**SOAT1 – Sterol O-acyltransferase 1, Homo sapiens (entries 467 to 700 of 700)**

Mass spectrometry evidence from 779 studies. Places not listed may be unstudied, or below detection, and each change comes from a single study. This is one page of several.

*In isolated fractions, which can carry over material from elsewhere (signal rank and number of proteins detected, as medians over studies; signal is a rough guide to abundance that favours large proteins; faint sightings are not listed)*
HEK293T cells, SEC61b-positive ER membrane vesicles  rank 280 of 1700 (1 study)
NB-EBC1 cells, plasma membrane  rank 560 of 5000 (1 study)
PNT2 cells, membranes  rank 450 of 3000 (1 study)
NCCIT cells, membranes  rank 550 of 3400 (1 study)
SK-N-AS cells, plasma membrane  rank 640 of 4400 (1 study)
MRC-5 cells, membranes  rank 520 of 2800 (1 study)
HAP1 cells, mitochondria  rank 540 of 2700 (1 study)
glioblastoma cells, mitochondria-associated membranes  rank 910 of 7500 (1 study)
dermal fibroblasts, extracellular matrix  rank 400 of 1400 (1 study)
PANC-1 cells, cell surface  rank 410 of 1400 (1 study)
iPSC-derived cardiac fibroblast matrix, decellularized extracellular matrix  rank 840 of 5700 (1 study)
HEK293T cells, REEP5-positive ER membrane vesicles  rank 680 of 3700 (1 study)
neuroblastoma xenograft, plasma membrane  rank 740 of 4400 (1 study)
rhabdomyosarcoma cells, membranes  rank 660 of 3300 (1 study)
IMR-90 cells, insoluble fraction  rank 1100 of 7300 (1 study)
MM.1S cells, cell surface  rank 700 of 2900 (1 study)
ARPE-19 cells, late endosomes  rank 680 of 2400 (1 study)
HEK293T cells, mitochondria  rank 750 of 2900 (1 study)
RPE1 cells, chromatin  rank 960 of 4600 (1 study)
K562 cells, mitochondria  rank 870 of 3100 (1 study)
SK-N-BE(2)-C cells, plasma membrane  rank 1100 of 4900 (1 study)
HCT116 cells, nucleus  rank 1100 of 4700 (1 study)
U2OS cells, chromatin  rank 890 of 3100 (1 study)
NLF cells, plasma membrane  rank 1200 of 4300 (1 study)
MDA-MB-231 cells, nucleus  rank 1200 of 4600 (1 study)
SH-SY5Y cells, plasma membrane  rank 1200 of 4600 (1 study)
retinal pigment epithelium, mitochondria-enriched fraction  rank 1200 of 4100 (1 study)
fibroblasts, organelles (Homo sapiens with Murine respirovirus)  rank 1700 of 6700 (1 study)
fibroblasts, organelles  rank 1800 of 6700 (1 study)
HEK293 cells, mitochondria  rank 1900 of 6900 (3 studies, 760 to 1900)

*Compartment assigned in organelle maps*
endoplasmic reticulum  Flp-In 293 cells, MRC-5 cells, fibroblasts, U2OS cells, HEK293 cells, iNeurons, CFBE41o- cells, A549 cells

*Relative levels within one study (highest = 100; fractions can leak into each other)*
kidney cancer cell lines 100, biliary tract cancer cell lines 89, liver cancer cell lines 84, central nervous system cancer cell lines 84, down to stomach cancer cell lines 26
hCMEC/D3 cells crude membranes 100, hCMEC/D3 cells plasma membrane 75, HBMEC/ciB cells crude membranes 65, HBMEC/ciB cells plasma membrane 47
BT-549 cells 100, HCC1187 cells 81, HCC1569 cells 66, HCC1937 cells 56, down to SK-BR-3 cells 18
SUM149PT cells 100, MDA-MB-157 cells 98, HCC38 cells 78, CAL-51 cells 75, down to HCC1419 cells 31
MDA-MB-231 cells 100, BT-549 cells 75, HCC2157 cells 75, HCC1599 cells 55, down to MDA-MB-453 cells 35
Kupffer cells 100, hepatic stellate cells 66, liver sinusoidal endothelial cells 27, hepatocytes 2
RKO cells 100, induced pluripotent stem cells 11, HT-29 cells 9
foreskin fibroblasts 100, embryoid bodies 50, embryonic stem cells 35
foreskin fibroblasts 100, embryoid bodies 55, embryonic stem cells 28
MM6 cells 100, Mono-Mac-6 cells 87, KG-1 cells 82, OCI-AML2 cells 55, down to PLB-985 cells 11
SK-MEL-1 cells 100, SK-MEL-3 cells 98, RPMI-7951 cells 23, A375 cells 19, down to SH-4 cells 15
TALL-104 cells 100, MOLT-16 cells 94, Jurkat cells 87, COG-LL-356h cells 84, down to LC4-1 cells 35
SU.86.86 cells 100, KYSE-270 cells 73, COR-L24 cells 13, TT cells 3
foreskin fibroblasts 100, 2102Ep cells 25
PNT2 cells membranes 100, Caco-2 cells membranes 42, SK-BR-3 cells membranes 28
iPSC-derived endothelial cells 100, HUVEC 76, induced pluripotent stem cells 13
RPE1 cells 100, U2OS cells 63, HEK293T cells 46, HCT116 cells 36
PLC/PRF/5 cells 100, HLF cells 59, Hep3B cells 59, Huh7 cells 44, down to SNU-182 cells 13
SK-MEL-2 cells 100, A431 cells 51, NCI-H1975 cells 50, LPS141 cells 48, down to MCF7 cells 13
HPAC cells 100, PANC-1 cells 85, SW1990 cells 84, Panc 10.05 cells 84, down to AsPC-1 cells 33
PLC/PRF/5 cells 100, Hep3B cells 59, HLF cells 59, Huh7 cells 44, down to PH5CH-LTm cells 8
GIN8 cells 100, GIN31 cells 99, astrocytes 79, GIN28 cells 43
GIN31 cells membranes 100, GIN8 cells membranes 75, astrocytes membranes 49, GIN28 cells membranes 21
fractions of HEK293T cells: REEP5-positive ER membrane vesicles 100, microsomes 11, whole 5
fractions of HEK293T cells: SEC61b-positive ER membrane vesicles 100, microsomes 13, whole 5
fractions of MDA-MB-231 cells: motile vesicles 100, large extracellular vesicles 80, blebbisomes 67, small extracellular vesicles 4

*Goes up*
human 22Rv1 prostate cancer cells vs human RWPE-1 benign prostate epithelial cells; 22Rv1 prostate cancer cells vs benign RWPE-1 cells, both in MEM: 2.3x (n=3)
human stem cell-derived lung alveolar type II epithelial cells; nsp15 K290A EndoU mutant vs wild-type SARS-CoV-2 (72 h): 2x (n=3)
human ASC/TERT1 adipose-derived mesenchymal stem cells carrying an empty vector; osteogenic induction for 14 days vs growth medium (day 0), mock control cells: 3.2x (n=3)
primary B cells isolated from human peripheral blood and cultured; EBV infection (4 days) vs uninfected: 1.9x (n=3)
primary B cells isolated from human peripheral blood and cultured; EBV infection (7 days) vs uninfected: 2.2x (n=3)
primary B cells isolated from human peripheral blood and cultured; EBV infection (14 days) vs uninfected: 2x (n=3)
primary B cells isolated from human peripheral blood and cultured; EBV infection (28 days) vs uninfected: 2x (n=3)
human BT-549 breast cancer cells vs human MCF-10A breast epithelial cells; BT-549 triple-negative breast cancer cells vs non-tumorigenic MCF-10A cells: 3.5x (n=9)
human Caco-2 cells; TNFa-mix vs untreated: 3.8x (n=6)
10-week cortical organoids differentiated from human induced pluripotent stem cells vs human induced pluripotent stem cells (UCLiOO017-A-1 line); cortical organoids (IDMA medium) vs undifferentiated iPSCs: quantified only in IDMA organoid (n=3)
cultured human cells (FamC set); Torin plus ATR inhibitor vs Torin alone: 1.6x (n=4)
cultured human cells (FamB set); Torin plus ATR inhibitor vs Torin alone: 1.6x (n=4)
embryoid bodies differentiated from human hi12 iPSCs vs human hi12 induced pluripotent stem cells; embryoid bodies vs iPSCs: 6.7x (n=3)
embryoid bodies differentiated from human H9 embryonic stem cells vs human H9 embryonic stem cells; embryoid body differentiation vs undifferentiated stem cells: 1.4x (n=3)
embryoid bodies differentiated from human HS980 embryonic stem cells vs human HS980 embryonic stem cells; embryoid body differentiation vs undifferentiated stem cells: 1.9x (n=3)
human HEK293T cells; MG132 vs DMSO in complete medium: 1.6x (n=4)
human HEK293T cells; MLN4924 vs DMSO in complete medium: 2.7x (n=4)
human HEK293T cells; MG132 vs DMSO in cysteine-free medium: 1.6x (n=4)
human HFF-1 foreskin fibroblasts; HCMV infection (48 h) vs mock, in wild-type cells: 2x (n=4)
human HFF-1 foreskin fibroblasts; HCMV infection (72 h) vs mock, in wild-type cells: 2.4x (n=4)
human HFF-1 foreskin fibroblasts; HCMV infection (48 h) vs mock, in ZAP knockout cells: 1.9x (n=4)
human HFF-1 foreskin fibroblasts; HCMV infection (72 h) vs mock, in ZAP knockout cells: 2.4x (n=4)
induced hepatocytes differentiated from human iPSCs in culture vs human induced pluripotent stem cells; induced hepatocytes vs iPSCs, both control: quantified only in iHep control (n=5)
H9 human embryonic stem cells differentiating into induced neurons by NGN2 induction; day 1 vs day 0 of neuronal differentiation: 2.2x (n=2)
H9 human embryonic stem cells differentiating into induced neurons by NGN2 induction; day 2 vs day 0 of neuronal differentiation: 3.2x (n=2)
H9 human embryonic stem cells differentiating into induced neurons by NGN2 induction; day 4 vs day 0 of neuronal differentiation: 2.4x (n=2)
H9 human embryonic stem cells differentiating into induced neurons by NGN2 induction; day 6 vs day 0 of neuronal differentiation: 2.7x (n=2); this study has 3 more such comparisons
human iPSC-derived cells carrying doxycycline-inducible NGN2, cultured feeder-free; day 14 of neuronal induction vs undifferentiated iPSCs: 2.2x (n=3)
human iPSC-derived endothelial cells vs human induced pluripotent stem cells; iPSC-derived endothelial cells (day 21) vs undifferentiated iPSCs: 5.4x (n=3)
human induced pluripotent stem cells differentiated into keratinocytes in culture; day 17 of differentiation vs day 0: 3.1x (n=5)
human KOLF2.1J iPSCs differentiated into neurons in culture; day 3 of neuronal differentiation vs undifferentiated iPSCs: 3.6x (n=5)
human Ff-I01 iPSCs differentiated into hepatocyte-like cells in 2D culture; day 4 of differentiation vs day 0 iPSCs: 20x (n=2)
human Ff-I01 iPSCs differentiated into hepatocyte-like cells in 2D culture; day 7 of differentiation vs day 0 iPSCs: 32x (n=3)
human Ff-I01 iPSCs differentiated into hepatocyte-like cells in 2D culture; day 9 of differentiation vs day 0 iPSCs: 25x (n=3)
human Ff-I01 iPSCs differentiated into hepatocyte-like cells in 2D culture; day 11 of differentiation vs day 0 iPSCs: 23x (n=3); this study has 3 more such comparisons
lysosomes isolated by Lyso-IP from human K562 CRISPRi cells (total lysosomal extract); ATP6V1E1 knockdown vs non-targeting control: 1.3x (n=3)
liver tissue from patients with hepatocellular carcinoma; hepatocellular carcinoma tumor vs adjacent non-tumor tissue: 2.7x (n=124)
immune cell-depleted cell pellets (tumor, hepatocyte and stromal cells) from liver tissue of patients with hepatocellular carcinoma; hepatocellular carcinoma tumor vs adjacent non-tumorous liver: 2.3x (n=29)
human LNCaP cells grown in charcoal-stripped serum medium; 10 nM R1881 vs ethanol vehicle: 2x (n=3)
human macrophages cultured on type I collagen; M2a vs M1 polarization, both in 2D culture: 2.6x (n=2)
human MCF10A cells; TGF-β1 (10 days) vs untreated: 1.5x (n=2)
human MDA-MB-231 breast cancer cells; palbociclib (7 days) vs DMSO, serum-free medium for the last 24 h: 1.4x (n=3)
serum-free culture medium of human MDA-MB-231 breast cancer cells; palbociclib (7 days) vs DMSO: 1.3x (n=3)
human MDA-MB-231 breast cancer cells vs human MCF-10A breast epithelial cells; MDA-MB-231 triple-negative breast cancer cells vs non-tumorigenic MCF-10A cells: 6.1x (n=9)
human OMM2.5 uveal melanoma cells expressing Cas9 with a doxycycline-inducible CDS2 sgRNA; doxycycline-induced CDS2 knockout vs DMSO vehicle: 1.7x (n=3)
pancreatic cells differentiated in vitro from human embryonic stem cell line HUES8; day 59 duct-like organoids vs day 13 pancreatic progenitors: 1.8x (n=3)
human PaTu-8902 pancreatic cancer cells; 5 uM brequinar (7 days) vs DMSO: 1.3x (n=3)
human induced pluripotent stem cell-derived retinal pigment epithelium monolayers; 12 h after enzymatic dissociation vs undissociated monolayer: 1.7x (n=3)
human induced pluripotent stem cell-derived retinal pigment epithelium monolayers; 48 h after enzymatic dissociation vs undissociated monolayer: 1.8x (n=3)
human RPE1 cells arrested in G1 with palbociclib; palbociclib alone (enlarged) vs palbociclib plus Torin1 for 6 days: 1.5x (n=3)
human RPE1 cells arrested in G1 with palbociclib; enlarged cells vs contact-inhibited cells, both in palbociclib for 6 days: 1.5x (n=3)
human RPTEC/TERT1 renal proximal tubular epithelial cells; FLCN knockout vs FLCN wild-type: 2.2x (n=3)
in vitro differentiated human SGBS adipocytes; rosiglitazone vs DMSO (8 days): 1.5x (n=3)
human SH-SY5Y neuroblastoma cells; retinoic acid in 10% FBS for 6 days vs undifferentiated: 4.4x (n=3)
patient-derived SU-DIPGXIII diffuse midline glioma cells; FB23-2 (8 µM, 24 h) vs DMSO: 2.4x (n=3)
human SW620 colorectal cancer cells; oxaliplatin vs untreated, both with scramble siRNA: 3.3x (n=3)
PMA-differentiated human THP-1 macrophages vs human THP-1 cells; PMA-differentiated M0 macrophages vs undifferentiated THP-1 monocytes: 2x (n=3)
human U1 promonocytic cells latently infected with HIV-1; DON vs untreated: 1.4x (n=3)
human U1 promonocytic cells latently infected with HIV-1; DON plus prostratin vs untreated: 1.4x (n=3)
human U2OS cells; EL133 vs Bardoxolone: 2.1x (n=4)
human umbilical vein endothelial cells (HUVEC) cultured under flow or static conditions; laminar shear stress vs static: 1.5x (n=4)
human UM-Chor1 chordoma cells expressing Cas9; TBXT-inhibiting DARPin D4 vs control DARPin E3_5, both with non-targeting sgRNA: 2.3x (n=3)
human UM-Chor1 chordoma cells expressing Cas9; TBXT-inhibiting DARPin D4 vs control DARPin E3_5, both with IGFBP3 knockout: 1.5x (n=3)
human VCaP prostate cancer cells after 2 days in hormone-deprived medium; 1 nM R1881 for 28 h vs DMSO: 1.6x (n=3)
tissue-engineered human veins; reconditioning with whole blood vs decellularized: 1.4x (n=15)
human WPMY-1 prostate stromal cells; miR-141 overexpression vs scrambled control: 1.6x (n=3)

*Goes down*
human 22Rv1 prostate cancer cells; PeS-9 (4 µM, 48 h) vs DMSO vehicle: 2.2x (n=3)
human A1847 ovarian cancer cells; thalidomide-degrader-resistant vs parental: 1.8x (n=4)
human A549 cells; influenza A virus infection (18 h) vs mock: 1.8x (n=3)
primary human brain astrocytes cultured from healthy cortical tissue; SARS-CoV-2 infection vs mock: 1.4x (n=3)
primary human brain astrocytes cultured from healthy cortical tissue; HIV-1 and SARS-CoV-2 co-infection vs mock: 1.5x (n=3)
cultured human cancer cells carrying mutant p53 R273H; p62 knockdown vs control shRNA: 1.8x (n=2)
cultured human cancer cells carrying mutant p53 R273H; p53 and p62 double knockdown vs control shRNA: 1.9x (n=2)
cultured human cells (FamC set); Torin vs DMSO: 1.7x (n=4)
cultured human cells (FamB set); Torin vs DMSO: 1.6x (n=4)
human neural stem cells differentiated in culture for 14 days vs human neural stem cells in culture; 14 days of differentiation (PBS) vs undifferentiated: 2.7x (n=3)
human EW-3 Ewing sarcoma cells with doxycycline-inducible EWSR1-ERG shRNA; doxycycline-induced EWSR1-ERG knockdown vs untreated: 1.7x (n=3)
human H1688 small cell lung cancer cells stably expressing ZsGreen; ADAM12S overexpression vs ZsGreen control: 1.8x (n=3)
human HCCLM3 hepatocellular carcinoma cells; TGFB1 (10 ng/mL, 48 h) vs untreated: 2.1x (n=3)
human HCT116 colorectal cancer cells; CSC-enriched spheroids in serum-free 3D culture vs adherent parental cells in serum-containing medium: 3.7x (n=3)
CD34-positive hematopoietic stem cells from mobilized peripheral blood of healthy donors, expanded in vitro; 14 days on 3D PDMS scaffolds vs day 0: 1.8x (n=4)
human HT-1080 fibrosarcoma cells; miR-940 overexpression vs control pre-miR transfection: 1.5x (n=4)
human hTERT RPE-1 retinal pigment epithelial cells; ionizing radiation-induced senescence vs proliferating cells: 2.6x (n=4)
human Huh7.5 hepatoma cells transduced with lentivirus; dengue virus 2 infection vs mock, in empty-vector control cells: 2.3x (n=5)
human induced pluripotent stem cells 201B7 vs human dermal fibroblasts HDF1388 in culture; iPSC 201B7 vs parental dermal fibroblasts: 12x (n=3)
human iPSC-derived cardiomyocytes; day 60 vs day 5 of maturation, wild type: 3.3x (n=3)
human JeKo-1 mantle cell lymphoma cells with CRISPR activation; RNF19B activation vs non-targeting control, both after CTL019 CAR-T cells: 1.6x (n=3)
human K029A melanoma cells; chronic BRAF-inhibitor resistant vs parental, both DMSO-treated: 5.5x (n=3)
human K562 cells with SNORD127 gene inactivated; PMA vs untreated, in SNORD127-inactivated cells: 2.1x (n=3)
human K562 cells with SNORD98 gene inactivated; PMA vs untreated, in SNORD98-inactivated cells: 2.3x (n=4)
human K562 cells with SNORD91A gene inactivated; PMA vs untreated, in SNORD91A-inactivated cells: 2.3x (n=4)
immortalized human KM155C25 skeletal muscle satellite cells; differentiation day 2 (48 h) vs proliferating myoblasts (day -1): 1.8x (n=3)
immortalized human KM155C25 skeletal muscle satellite cells; differentiation day 3 (72 h) vs proliferating myoblasts (day -1): 2.4x (n=3)
immortalized human KM155C25 skeletal muscle satellite cells; differentiation day 4 (96 h) vs proliferating myoblasts (day -1): 3x (n=3)
human MCF-7 breast cancer cells; 3T3-L1A-derived extracellular vesicles (2 µg/ml, 48 h) vs untreated: 2x (n=9)
human MO3.13 oligodendroglial cell line; PMA (96 h) vs untreated: 1.9x (n=3)
primary human monocyte-derived macrophages differentiated in vitro from blood CD14+ monocytes; M2a (M-CSF, then IL-4 and IL-13) vs M1 (GM-CSF, then LPS and IFN-γ): 3.6x (n=4)
primary human monocyte-derived macrophages differentiated in vitro from blood CD14+ monocytes; M2c (M-CSF, then IL-10) vs M1 (GM-CSF, then LPS and IFN-γ): 12x (n=4)
primary human myotubes differentiated in culture from skeletal muscle myoblasts in serum-free medium; day 10 vs day 1 of differentiation, without IGF1: 1.7x (n=4)
human NB1 neuroblastoma cells; ALKAL2 with lorlatinib vs ALKAL2 alone, 24 h: 1.4x (n=2)
primary human hepatocytes in culture; interleukin-6 plus diclofenac vs interleukin-6 alone (6 h): 2.2x (n=3)
human RD embryonal rhabdomyosarcoma cells; STAU1 knockdown vs control: 1.5x (n=3)
human ReNcell neural stem cells differentiated into neurons; day 18 vs day 0 of neuronal induction, 2D culture: 2.5x (n=2)
human SH-SY5Y neuroblastoma cells; differentiated vs undifferentiated, wild type: 1.5x (n=3)
human SK-HEP-1 hepatocellular carcinoma cells; 3D culture vs 2D culture: 1.9x (n=4)
sonicate fluid from arthroplasty components removed at revision surgery from people; periprosthetic joint infection vs non-infectious arthroplasty failure: 1.8x (n=24)
human pluripotent stem cells differentiating into cerebral organoids; 4 days vs 0 min of differentiation: 1.3x (n=4)
human SW1222 colorectal cancer cells; hypoxia vs normoxia, both at pH 7.4: 2.1x (n=3)
human SW1222 colorectal cancer cells; hypoxia vs normoxia, both at pH 6.4: 2.8x (n=3)
human U2OS cells; Bardoxolone vs DMSO: 2x (n=4)

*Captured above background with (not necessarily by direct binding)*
anti-HA pull-downs from human A549 cells expressing HA-tagged viral proteins; HA-SARS-CoV-2 ORF3 pull-down vs control pull-down: 4.2x (n=4)
anti-HA pull-downs from human A549 cells expressing HA-tagged viral proteins; HA-SARS-CoV ORF3a pull-down vs control pull-down: 2.8x (n=4)
anti-HA pull-downs from human A549 cells expressing HA-tagged viral proteins; HA-SARS-CoV-2 NSP6 pull-down vs control pull-down: 14x (n=4)
anti-HA pull-downs of ER-enriched post-mitochondrial fractions from human A549 cells; calnexin-HA pull-down vs untagged-cell pull-down, mock-infected: 10x (n=6)
anti-FLAG pull-downs from human AC16 cardiomyocytes; FLAG-PLIN5 pull-down vs FLAG-β-Gal pull-down: quantified only in PLIN5 wt IP (n=3)
anti-FLAG pull-downs from human AC16 cardiomyocytes; FLAG-PLIN5(Δ461-463) pull-down vs FLAG-β-Gal pull-down: quantified only in PLIN5 Δ461-463 IP (n=3)
streptavidin-enriched cross-linked proteins from doxycycline-inducible human CFBE41o- bronchial epithelial cells expressing F508del CFTR; VU439 probe vs vehicle (DMSO): quantified only in Probe (n=4)
streptavidin-enriched cross-linked proteins from doxycycline-inducible human CFBE41o- bronchial epithelial cells expressing F508del CFTR; VU439 probe alone vs VU439 probe with excess VX-445 competitor: 3.5x (n=4)
streptavidin pull-downs from sucrose-gradient fractions of human cells expressing MyrPalm-BirA* vs streptavidin pull-downs from sucrose-gradient fractions of human cells expressing BirA*; MyrPalm-BirA* with biotin vs non-targeted BirA*: quantified only in MyrPalm plus biotin (n=2)
GFP pull-downs from human cultured epithelial cells; TXNDC15-GFP pull-down vs control IP: quantified only in TXNDC15-GFP IP (n=2)
neutravidin pull-downs of clicked probe-labeled proteins from human epithelial cancer cells; x-alk-IAA probe with UV vs DMSO vehicle: quantified only in x-alk-IAA UV (n=4)
neutravidin pull-downs of clicked probe-labeled proteins from human epithelial cancer cells; x-alk-IAA probe with UV vs without UV: quantified only in x-alk-IAA UV (n=4)
streptavidin pull-downs of BioID-labelled proteins from human Flp-In T-REx 293 cells; UXT BioID vs EGFP BioID, starvation: 2x (n=3)
anti-HA pull-downs from human glioblastoma cells; CD47 pull-down vs control vector: 2.5x (n=3)
biotinylated DNA pull-downs from nuclear extracts of human glioblastoma stem cells; IQGAP3 promoter region 1 DNA pull-down vs control pull-down: 12x (n=2)
biotinylated DNA pull-downs from nuclear extracts of human glioblastoma stem cells; IQGAP3 promoter region 2 DNA pull-down vs control pull-down: 12x (n=2)
GFP-Trap pull-downs from human HEK-293 T-REx Flp-In cells; GFP-METTL9 pull-down vs GFP alone: quantified only in GFP-METTL9 (n=3)
GFP-Trap pull-downs from doxycycline-induced human Flp-In T-REx 293 cells; GFP-FIP200 pull-down vs GFP alone, EBSS starvation for 2 h: 2.5x (n=3)
streptavidin pull-downs of biotinylated proteins from human HEK293 cells; TurboID-CFTR WT pull-down vs non-transfected cells: quantified only in TurboID-CFTR WT (n=4)
pull-downs with recombinant AMP-Rlig1 from lysates of human HEK293 Rlig1-knockout cells vs pull-downs with beads alone from lysates of human HEK293 Rlig1-knockout cells; AMP-Rlig1 pull-down vs bead control, unstressed cells: 8.4x (n=3)
pull-downs with recombinant AMP-Rlig1 from lysates of human HEK293 Rlig1-knockout cells vs pull-downs with beads alone from lysates of human HEK293 Rlig1-knockout cells; AMP-Rlig1 pull-down vs bead control, menadione-treated cells: 13x (n=3)
pull-downs with recombinant K57A-Rlig1 from lysates of human HEK293 Rlig1-knockout cells vs pull-downs with beads alone from lysates of human HEK293 Rlig1-knockout cells; K57A-Rlig1 pull-down vs bead control, menadione-treated cells: 3x (n=3)
anti-GFP BiCAP pull-downs from human HEK293T cells co-expressing V1 and V2 constructs; FAM134B BiCAP pull-down vs control vector pull-down: 6.8x (n=3)
anti-GFP BiCAP pull-downs from human HEK293T cells co-expressing V1 and V2 constructs; FAM134B BiCAP pull-down vs control vector pull-down, both with Torin 1: 24x (n=3)
anti-myc pull-downs from human HEK293T cells; EMC1-myc (Bpa variants) pull-down vs empty vector control: 2.7x (n=4)
human HEK293T cells expressing EMC3-mScarlet epitope-tag constructs; ER-tag anti-HA IP vs control-tag IP: 110x (n=3)
streptavidin pull-downs from ER membrane fractions of human HEK293T cells treated with oleic acid; TurboID-TMEM120A vs TurboID-NES: 16x (n=3)
streptavidin pull-downs of biotinylated proteins from human HMC-1.2 mast cell leukemia cells expressing IRE1α-TurboID vs streptavidin pull-downs of biotinylated proteins from human HMC-1.2 mast cell leukemia cells expressing V5-TurboID; IRE1α-TurboID vs V5-TurboID control, both with tunicamycin: quantified only in IRE1a TM (n=3)
GFP-Trap pull-downs from lentivirally transduced human HUVECs; mEGFP-SEC22B pull-down vs mEGFP alone pull-down: 17x (n=3)
centrosome-bait immunoprecipitates from iPSC-derived human neural stem cells (day 15); CDK5RAP2 pull-down vs no-antibody control, DMSO-treated: quantified only in CDK5RAP2 DMSO (n=4)
centrosome-bait immunoprecipitates from iPSC-derived human neural stem cells (day 15); CDK5RAP2 pull-down vs no-antibody control, both nocodazole-treated: quantified only in CDK5RAP2 nocodazole (n=4)
centrosome-bait immunoprecipitates from iPSC-derived human neurons (day 40); CDK5RAP2 pull-down vs no-antibody control: quantified only in CDK5RAP2 (n=4)
human Group 3 medulloblastoma cells; NDP52 IP vs control IP, both irradiated: 2x (n=3)
BioID streptavidin pull-downs from human melanoma cells; MCAM-BirA*-HA pull-down vs Lyn11-BirA*-HA pull-down: 3.6x (n=3)
streptavidin pull-downs of biotinylated proteins from human MRC-5/hTERT lung fibroblasts expressing TurboID fusions; IFNAR1-TurboID vs Lyn11-GFP-TurboID, no IFN-α2: quantified only in IFNAR1 0 min (n=2)
streptavidin pull-downs of biotinylated proteins from human MRC-5/hTERT lung fibroblasts expressing TurboID fusions; IFNAR1-TurboID vs Lyn11-GFP-TurboID, both with IFN-α2 for 60 min: quantified only in IFNAR1 60 min (n=3)
biotin-azide Neutravidin pull-downs of photo-crosslinked probe-labelled proteins from human SJSA-1 cells; OB-b3 probe (1 µM) vs null probe (20 µM): 6.9x (n=4)
biotin-azide Neutravidin pull-downs of photo-crosslinked probe-labelled proteins from human SJSA-1 cells; OP-1 probe (10 µM) vs null probe (20 µM): 2x (n=4)
biotin-azide Neutravidin pull-downs of photo-crosslinked probe-labelled proteins from human SJSA-1 cells; PP-2 probe (5 µM) vs null probe (20 µM): 4.6x (n=4)
BioID proximity-labelled proteins from human T-REx HEK293 cells; Env BioID vs negative control: 12x (n=4)
BioID proximity-labelled proteins from human T-REx HEK293 cells; NS2B BioID vs negative control: 41x (n=4)
BioID proximity-labelled proteins from human T-REx HEK293 cells; NS4A BioID vs negative control: 40x (n=4)
BioID proximity-labelled proteins from human T-REx HEK293 cells; NS4B BioID vs negative control: 10x (n=4)
anti-GFP pull-downs from human U2OS cells; GFP-FAM134B pull-down vs GFP alone: 8.5x (n=3)

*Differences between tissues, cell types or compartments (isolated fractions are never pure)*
Homo sapiens CD4+ T cells; membrane/organelle fraction vs cytosol, resting cells: 6.7x higher (n=3)
Homo sapiens; embryonic stem cells vs foreskin fibroblasts: quantified only in Fibroblasts (n=3)
Homo sapiens; fibroblasts vs embryonic stem cells: 9.2x higher (n=3)
Homo sapiens; foreskin fibroblasts vs H9 embryonic stem cells: 2.8x higher (n=3)
Homo sapiens; foreskin fibroblasts vs HS980 embryonic stem cells: 3.5x higher (n=3)
Homo sapiens foreskin fibroblasts; nuclear vs cytoplasmic fraction, mock-infected: 3.1x higher (n=3)
Homo sapiens plasma membrane; HBMEC/ciB vs hCMEC/D3 plasma membrane: 1.5x lower (n=3)
Homo sapiens; HCT116 vs HCT15 cells, both with BSA vehicle: 1.6x lower (n=6)
Homo sapiens HEK293F cells; nuclear fraction vs cytoplasmic fraction: 2x higher (n=4)
human HEK293T cells expressing cleavable epitope-tagged REEP5; microsomes vs cell lysate: 2.3x higher (n=3)
human HEK293T cells expressing cleavable epitope-tagged SEC61b; microsomes vs cell lysate: 2.2x higher (n=3)
Homo sapiens; hepatic stellate cells vs hepatocytes: 34x higher (n=3)
Homo sapiens; HUVECs vs iPSCs: 4.2x higher (n=3)
Homo sapiens; liver sinusoidal endothelial cells vs hepatocytes: 15x higher (n=3)
extracellular vesicles from human MDA-MB-231 breast cancer cells; MoVes vs small EVs: 28x higher (n=3)
human neural stem cells; nucleus vs cytosol: 1.8x higher (n=4)
Homo sapiens; hSYN1::dTomato+ neurons vs SOX2::EGFP+ progenitors at day 60: 2.7x lower (n=3)
Homo sapiens; RKO cells vs iPSCs: 9x higher (n=3)
Homo sapiens; SCC-25 cells vs HSC-6 cells: 6.3x higher (n=3)

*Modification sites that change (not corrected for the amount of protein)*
S16 phosphorylation (P35610): human PANC-1 pancreatic carcinoma cells; vvDD-IL2 vaccinia virus infection vs mock: 1.5x lower (n=4)
S33 phosphorylation (P35610): human PANC-1 pancreatic carcinoma cells; vvDD-IL2 vaccinia virus infection vs mock: 1.8x higher (n=4)
S8 phosphorylation (P35610): human MM.1S multiple myeloma cells; 18 nM carfilzomib (24 h) vs DMSO: 8.5x lower (n=3)
S8 phosphorylation (P35610): human RPE1 epithelial cells; DYRK1B-SFB overexpression (doxycycline, 36 h) vs DYRK1B control line: 1.3x higher (n=2)